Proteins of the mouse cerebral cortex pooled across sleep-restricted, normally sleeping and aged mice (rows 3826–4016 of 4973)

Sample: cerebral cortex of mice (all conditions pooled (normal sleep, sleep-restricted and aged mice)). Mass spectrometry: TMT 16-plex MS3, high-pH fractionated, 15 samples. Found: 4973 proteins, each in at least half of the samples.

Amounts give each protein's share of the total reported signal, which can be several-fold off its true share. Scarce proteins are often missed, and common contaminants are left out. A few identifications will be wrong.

Spast (Spastin) [Q9QYY8]: 31 ppm; Prph (Peripherin) [P15331]: 31 ppm; Ufsp2 (Ufm1-specific protease 2) [Q99K23]: 31 ppm; Iqcb1 (IQ calmodulin-binding motif-containing protein 1) [Q8BP00]: 31 ppm; Scaf11 (SR-related CTD-associated factor 11) [E9PZM7]: 31 ppm; Gabra4 (Gamma-aminobutyric acid receptor subunit alpha-4) [Q9D6F4]: 31 ppm; Prickle1 (Prickle-like protein 1) [Q3U5C7]: 31 ppm; Wwp1 (NEDD4-like E3 ubiquitin-protein ligase WWP1) [Q8BZZ3]: 31 ppm; Faim (Fas apoptotic inhibitory molecule 1) [Q9WUD8]: 31 ppm; Rab9a (Ras-related protein Rab-9A) [Q9R0M6]: 31 ppm; Prex2 (Phosphatidylinositol 3,4,5-trisphosphate-dependent Rac exchanger 2 protein) [Q3LAC4]: 31 ppm.
Snx13 (Sorting nexin-13) [Q6PHS6]: 31 ppm; Tubb6 (Tubulin beta-6 chain) [Q922F4]: 31 ppm; Ppm1l (Protein phosphatase 1L) [Q8BHN0]: 31 ppm; Mrpl46 (Large ribosomal subunit protein mL46) [Q9EQI8]: 31 ppm; Yes1 (Tyrosine-protein kinase Yes) [Q04736]: 31 ppm; Srprb (Signal recognition particle receptor subunit beta) [P47758]: 31 ppm; Cntnap5a (Contactin-associated protein like 5-1) [Q0V8T9]: 31 ppm; Klhl22 (Kelch-like protein 22) [Q99JN2]: 31 ppm; Cog2 (Conserved oligomeric Golgi complex subunit 2) [Q921L5]: 31 ppm; Prom1 (Prominin-1) [O54990]: 31 ppm; Fgf1 (Fibroblast growth factor 1) [P61148]: 31 ppm.
Dctn6 (Dynactin subunit 6) [Q9WUB4]: 31 ppm; Tmeff2 (Tomoregulin-2) [Q9QYM9]: 31 ppm; Cdc23 (Cell division cycle protein 23 homolog) [Q8BGZ4]: 31 ppm; Arsa (Arylsulfatase A) [P50428]: 31 ppm; Commd9 (COMM domain-containing protein 9) [Q8K2Q0]: 31 ppm; Cnpy3 (Protein canopy homolog 3) [Q9DAU1]: 31 ppm; H1-5 (Histone H1.5) [P43276]: 31 ppm; Cmtr1 (Cap-specific mRNA (nucleoside-2'-O-)-methyltransferase 1) [Q9DBC3]: 31 ppm; Ncoa7 (Nuclear receptor coactivator 7) [Q6DFV7]: 31 ppm; C1qc (Complement C1q subcomponent subunit C) [Q02105]: 30 ppm; Ntaq1 (Protein N-terminal glutamine amidohydrolase) [Q80WB5]: 30 ppm.
Pcdh17 (Protocadherin 17) [E9PXF0]: 30 ppm; Rmnd1 (Required for meiotic nuclear division protein 1 homolog) [Q8CI78]: 30 ppm; Kirrel3 (Kin of IRRE-like protein 3) [Q8BR86]: 30 ppm; Ubl4a (Ubiquitin-like protein 4A) [P21126]: 30 ppm; Extl2 (Exostosin-like 2) [Q9ES89]: 30 ppm; Smarca5 (SWI/SNF-related matrix-associated actin-dependent regulator of chromatin subfamily A member 5) [Q91ZW3]: 30 ppm; Epha7 (Ephrin type-A receptor 7) [Q61772]: 30 ppm; Cdc73 (Parafibromin) [Q8JZM7]: 30 ppm; Ptpn2 (Tyrosine-protein phosphatase non-receptor type 2) [Q06180]: 30 ppm; Sbf2 (Myotubularin-related protein 13) [E9PXF8]: 30 ppm; Sphk2 (Sphingosine kinase 2) [Q9JIA7]: 30 ppm.
Timm17b (Mitochondrial import inner membrane translocase subunit Tim17-B) [Q9Z0V7]: 30 ppm; Derl1 (Derlin-1) [Q99J56]: 30 ppm; Snx16 (Sorting nexin-16) [Q8C080]: 30 ppm; Tcaf1 (TRPM8 channel-associated factor 1) [Q8BNE1]: 30 ppm; Rexo2 (Oligoribonuclease, mitochondrial) [Q9D8S4]: 30 ppm; Kcnj6 (G protein-activated inward rectifier potassium channel 2) [P48542]: 30 ppm; Rrp1 (Ribosomal RNA processing protein 1 homolog A) [P56183]: 30 ppm; Mesd (LRP chaperone MESD) [Q9ERE7]: 30 ppm; Tia1 (Cytotoxic granule associated RNA binding protein TIA1) [P52912]: 30 ppm; Lsm2 (U6 snRNA-associated Sm-like protein LSm2) [O35900]: 30 ppm; Zfyve27 (Protrudin) [Q3TXX3]: 30 ppm.
Inppl1 (Phosphatidylinositol 3,4,5-trisphosphate 5-phosphatase 2) [Q6P549]: 30 ppm; Bpgm (Bisphosphoglycerate mutase) [P15327]: 30 ppm; Mtco1 (Cytochrome c oxidase subunit 1) [P00397]: 30 ppm; Dnajb14 (DnaJ homolog subfamily B member 14) [Q149L6]: 30 ppm; Mta1 (Metastasis-associated protein MTA1) [Q8K4B0]: 30 ppm; Mrps15 (Small ribosomal subunit protein uS15m) [Q9DC71]: 30 ppm; Tbcc (Tubulin-specific chaperone C) [Q8VCN9]: 30 ppm; Casp3 (Caspase-3) [P70677]: 30 ppm; Galnt2 (Polypeptide N-acetylgalactosaminyltransferase 2) [Q6PB93]: 30 ppm; Cpne8 (Copine-8) [Q9DC53]: 30 ppm; Nenf (Neudesin) [Q9CQ45]: 30 ppm.
Tmcc1 (Transmembrane and coiled-coil domains protein 1) [Q69ZZ6]: 30 ppm; Pnpla6 (Patatin-like phospholipase domain-containing protein 6) [Q3TRM4]: 30 ppm; Atg4b (Cysteine protease ATG4B) [Q8BGE6]: 30 ppm; Bles03 (UPF0696 protein C11orf68 homolog) [Q8VD62]: 30 ppm; Mrps7 (Small ribosomal subunit protein uS7m) [Q80X85]: 30 ppm; Ube2e2/Ube2e3 (Ubiquitin-conjugating enzyme E2 E2) [Q91W82]: 30 ppm; Irf2bpl (Probable E3 ubiquitin-protein ligase IRF2BPL) [Q8K3X4]: 30 ppm; Epg5 (Ectopic P granules protein 5 homolog) [Q80TA9]: 30 ppm; Timm10b (Mitochondrial import inner membrane translocase subunit Tim10 B) [Q9WV96]: 30 ppm; Mctp1 (Multiple C2 and transmembrane domain-containing protein 1) [E9PV86]: 30 ppm; Ablim3 (Actin-binding LIM protein 3) [Q69ZX8]: 30 ppm.
Parm1 (Prostate androgen-regulated mucin-like protein 1 homolog) [Q923D3]: 30 ppm; Kgd4 (Alpha-ketoglutarate dehydrogenase component 4) [Q9CQX8]: 30 ppm; Map2k3 (Dual specificity mitogen-activated protein kinase kinase 3) [O09110]: 30 ppm; Ptpmt1 (Phosphatidylglycerophosphatase and protein-tyrosine phosphatase 1) [Q66GT5]: 30 ppm; Kctd8 (BTB/POZ domain-containing protein KCTD8) [Q50H33]: 30 ppm; Mapk4 (Mitogen-activated protein kinase 4) [Q6P5G0]: 30 ppm; Apip (Methylthioribulose-1-phosphate dehydratase) [Q9WVQ5]: 29 ppm; Ighg2b (Immunoglobulin heavy constant gamma 2B) [P01867]: 29 ppm; Gnai3 (Guanine nucleotide-binding protein G(i) subunit alpha-3) [Q9DC51]: 29 ppm; Mfn1 (Mitofusin-1) [Q811U4]: 29 ppm; Psd2 (PH and SEC7 domain-containing protein 2) [Q6P1I6]: 29 ppm.
Usp11 (Ubiquitin carboxyl-terminal hydrolase 11) [Q99K46]: 29 ppm; Mtpap (Poly(A) RNA polymerase, mitochondrial) [Q9D0D3]: 29 ppm; Arfip1 (Arfaptin-1) [G5E8V9]: 29 ppm; Faim2 (Protein lifeguard 2) [Q8K097]: 29 ppm; Txn2 (Thioredoxin, mitochondrial) [P97493]: 29 ppm; Gpr37 (Prosaposin receptor GPR37) [Q9QY42]: 29 ppm; Slc25a24 (Mitochondrial adenyl nucleotide antiporter SLC25A24) [Q8BMD8]: 29 ppm; Manf (Mesencephalic astrocyte-derived neurotrophic factor) [Q9CXI5]: 29 ppm; Abcd2 (ATP-binding cassette sub-family D member 2) [Q61285]: 29 ppm; Pla2g15 (Lysosomal phospholipase A and acyltransferase) [Q8VEB4]: 29 ppm; Plppr1 (Phospholipid phosphatase-related protein type 1) [Q8BFZ2]: 29 ppm.
Commd2 (COMM domain-containing protein 2) [Q8BXC6]: 29 ppm; Rbm15 (RNA-binding protein 15) [Q0VBL3]: 29 ppm; Slitrk1 (SLIT and NTRK-like protein 1) [Q810C1]: 29 ppm; Wdr45b (WD repeat domain phosphoinositide-interacting protein 3) [Q9CR39]: 29 ppm; Znf598 (E3 ubiquitin-protein ligase ZNF598) [Q80YR4]: 29 ppm; Coq8a (Atypical kinase COQ8A, mitochondrial) [Q60936]: 29 ppm; Eml5 (Echinoderm microtubule-associated protein-like 5) [Q8BQM8]: 29 ppm; Lrrn1 (Leucine-rich repeat neuronal protein 1) [Q61809]: 29 ppm; Prpf31 (U4/U6 small nuclear ribonucleoprotein Prp31) [Q8CCF0]: 29 ppm; Aven (Cell death regulator Aven) [Q9D9K3]: 29 ppm; Jcad (Junctional cadherin 5-associated protein) [Q5DTX6]: 29 ppm.
Eif2d (Eukaryotic translation initiation factor 2D) [Q61211]: 29 ppm; Nol3 (Nucleolar protein 3) [Q9D1X0]: 29 ppm; Mfsd4a (Major facilitator superfamily domain-containing protein 4A) [Q6PDC8]: 29 ppm; Grid1 (Glutamate receptor ionotropic, delta-1) [Q61627]: 29 ppm; Txndc5 (Thioredoxin domain-containing protein 5) [Q91W90]: 29 ppm; Entpd3 (Ectonucleoside triphosphate diphosphohydrolase 3) [Q8BFW6]: 29 ppm; Ap1s1 (AP-1 complex subunit sigma-1A) [P61967]: 29 ppm; C1qa (Complement C1q subcomponent subunit A) [P98086]: 29 ppm; Iah1 (Isoamyl acetate-hydrolyzing esterase 1 homolog) [Q9DB29]: 29 ppm; Adcy3 (Adenylate cyclase type 3) [Q8VHH7]: 28 ppm; Lrfn4 (Leucine-rich repeat and fibronectin type-III domain-containing protein 4) [Q80XU8]: 28 ppm.
Rps27l/Rps27 (Small ribosomal subunit protein eS27-like) [Q6ZWY3]: 28 ppm; Carhsp1 (Calcium-regulated heat stable protein 1) [Q9CR86]: 28 ppm; Vps4b (Vacuolar protein sorting-associated protein 4B) [P46467]: 28 ppm; Pcyt1b (Choline-phosphate cytidylyltransferase B) [Q811Q9]: 28 ppm; Coro6 (Coronin-6) [Q920M5]: 28 ppm; Armcx3 (Armadillo repeat-containing X-linked protein 3) [Q8BHS6]: 28 ppm; Snx10 (Sorting nexin-10) [Q9CWT3]: 28 ppm; Ergic3 (Endoplasmic reticulum-Golgi intermediate compartment protein 3) [Q9CQE7]: 28 ppm; Sel1l (Protein sel-1 homolog 1) [Q9Z2G6]: 28 ppm; Bax (Apoptosis regulator BAX) [Q07813]: 28 ppm; Timm22 (Mitochondrial import inner membrane translocase subunit Tim22) [Q9CQ85]: 28 ppm.
Babam1 (BRISC and BRCA1-A complex member 1) [Q3UI43]: 28 ppm; Cox6a1 (Cytochrome c oxidase subunit 6A1, mitochondrial) [P43024]: 28 ppm; Timm8b (Mitochondrial import inner membrane translocase subunit Tim8 B) [P62077]: 28 ppm; Klhl11 (Kelch-like protein 11) [Q8CE33]: 28 ppm; Lrrc49 (Leucine-rich repeat-containing protein 49) [Q91YK0]: 28 ppm; Rnf11 (RING finger protein 11) [Q9QYK7]: 28 ppm; Gatad2b (Transcriptional repressor p66-beta) [Q8VHR5]: 28 ppm; Ptdss1 (Phosphatidylserine synthase 1) [Q99LH2]: 28 ppm; Enpep (Glutamyl aminopeptidase) [P16406]: 28 ppm; Rdh11 (Retinol dehydrogenase 11) [Q9QYF1]: 28 ppm; Mtfr1l (Mitochondrial fission regulator 1-like) [Q9CWE0]: 28 ppm.
Sfr1 (Swi5-dependent recombination DNA repair protein 1 homolog) [Q8BP27]: 28 ppm; Mcoln1 (Mucolipin-1) [Q99J21]: 28 ppm; Sumo1 (Small ubiquitin-related modifier 1) [P63166]: 28 ppm; Fam3c (Protein FAM3C) [Q91VU0]: 28 ppm; Cstf3 (Cleavage stimulation factor subunit 3) [Q99LI7]: 28 ppm; Sash1 (SAM and SH3 domain-containing protein 1) [P59808]: 28 ppm; Pbdc1 (Protein PBDC1) [Q9D0B6]: 27 ppm; Psmg2 (Proteasome assembly chaperone 2) [Q9EST4]: 27 ppm; Dhx36 (ATP-dependent DNA/RNA helicase DHX36) [Q8VHK9]: 27 ppm; Rgs17 (Regulator of G-protein signaling 17) [Q9QZB0]: 27 ppm; Ctsf (Cathepsin F) [Q9R013]: 27 ppm.
Grik3 (Glutamate receptor ionotropic, kainate 3) [B1AS29]: 27 ppm; Stk25 (Serine/threonine-protein kinase 25) [Q9Z2W1]: 27 ppm; Exosc7 (Exosome complex exonuclease RRP42) [Q9D0M0]: 27 ppm; Emc3 (ER membrane protein complex subunit 3) [Q99KI3]: 27 ppm; Cacul1 (CDK2-associated and cullin domain-containing protein 1) [Q8R0X2]: 27 ppm; Entrep2 (Protein ENTREP2) [Q6A044]: 27 ppm; Elapor1 (Endosome/lysosome-associated apoptosis and autophagy regulator 1) [A2AFS3]: 27 ppm; Xrn1 (5'-3' exoribonuclease 1) [P97789]: 27 ppm; Tbk1 (Serine/threonine-protein kinase TBK1) [Q9WUN2]: 27 ppm; Ptprr (Receptor-type tyrosine-protein phosphatase R) [Q62132]: 27 ppm; Deptor (DEP domain-containing mTOR-interacting protein) [Q570Y9]: 27 ppm.
Plppr2 (Phospholipid phosphatase-related protein type 2) [Q8VCY8]: 27 ppm; Ttyh2 (Protein tweety homolog 2) [Q3TH73]: 27 ppm; Tmem43 (Transmembrane protein 43) [Q9DBS1]: 27 ppm; Coq10a (Coenzyme Q-binding protein COQ10 homolog B, mitochondrial) [E9Q3H6]: 27 ppm; Fut8 (Alpha-(1,6)-fucosyltransferase) [Q9WTS2]: 27 ppm; Txndc17 (Thioredoxin domain-containing protein 17) [Q9CQM5]: 27 ppm; Ik (Protein Red) [Q9Z1M8]: 27 ppm; Irs2 (Insulin receptor substrate 2) [P81122]: 27 ppm; Ca14 (Carbonic anhydrase 14) [Q9WVT6]: 27 ppm; Ark2n (Protein ARK2N) [Q8BH50]: 27 ppm; Noct (Nocturnin) [O35710]: 27 ppm.
Rbsn (Rabenosyn-5) [Q80Y56]: 27 ppm; Map2k7 (Dual specificity mitogen-activated protein kinase kinase 7) [Q8CE90]: 27 ppm; Sec61a2 (Protein transport protein Sec61 subunit alpha isoform 2) [Q9JLR1]: 27 ppm; Q9CYI0 (Protein Njmu-R1): 27 ppm; Prr36 (Proline rich 36) [E9PV26]: 27 ppm; Hspa14 (Heat shock 70 kDa protein 14) [Q99M31]: 27 ppm; Snx25 (Sorting nexin-25) [Q3ZT31]: 27 ppm; Nufip2 (FMR1-interacting protein NUFIP2) [Q5F2E7]: 27 ppm; Mbnl1 (Muscleblind-like protein 1) [Q9JKP5]: 27 ppm; Dnah10 (Dynein, axonemal, heavy chain 10) [D3YYQ8]: 27 ppm; Plekhb1 (Pleckstrin homology domain-containing family B member 1) [Q9QYE9]: 27 ppm.
Lysmd1 (LysM and putative peptidoglycan-binding domain-containing protein 1) [Q9D0E3]: 27 ppm; Ddn (Dendrin) [Q80TS7]: 27 ppm; Kyat1 (Kynurenine--oxoglutarate transaminase 1) [Q8BTY1]: 27 ppm; Dpp9 (Dipeptidyl peptidase 9) [Q8BVG4]: 27 ppm.